# PC 18:0_16:0

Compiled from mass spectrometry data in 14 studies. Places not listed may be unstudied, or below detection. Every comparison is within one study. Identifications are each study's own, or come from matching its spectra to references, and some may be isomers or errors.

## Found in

• blood plasma (Homo sapiens); 3 studies
• left ventricle (Homo sapiens); 2 studies
• skeletal muscle (Danio rerio); 1 study
• blood serum (Homo sapiens); 1 study
• bone (Homo sapiens); 1 study
• U2OS cells (Homo sapiens); 1 study
• MIA PaCa-2 cells (Homo sapiens); 1 study
• liver (Mus musculus); 1 study
• brain (Mus musculus); 1 study
• hippocampus (Mus musculus); 1 study
• isocortex (Mus musculus); 1 study
• lung (Mus musculus); 1 study
• lung (Mus musculus with Mycobacterium tuberculosis); 1 study
• blood plasma (Rattus norvegicus); 1 study

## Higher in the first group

• high-fat diet vs low-fat control diet, after meal — blood plasma of rats fed a high-fat diet vs blood plasma of rats fed a low-fat control diet — 1.6× (n=10)

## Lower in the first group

• skeletonised bone after 219-872 days outdoors vs fresh bone before placement — anterior midshaft tibial cortical bone of human female body donors — 30× (n=4)